== TG 18:0_42:8 ==

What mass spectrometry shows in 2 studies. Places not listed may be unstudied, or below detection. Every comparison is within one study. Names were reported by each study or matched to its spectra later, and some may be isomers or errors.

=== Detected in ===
* liver (Mus musculus) [1 study]
* liver tumor (Mus musculus) [1 study]

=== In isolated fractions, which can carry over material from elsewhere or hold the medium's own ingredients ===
* SH-SY5Y cells, endolysosomes (Homo sapiens) [1 study]

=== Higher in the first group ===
* liver of adult male C57BL/6N mice; high fat diet vs control diet, both PBS injected: 8.5-fold (n=4)
* hepatocellular carcinoma tumor tissue of adult male C57BL/6N mice vs liver of adult male C57BL/6N mice; tumor vs adjacent liver, high fat diet with diethylnitrosamine: 3.8-fold (n=4)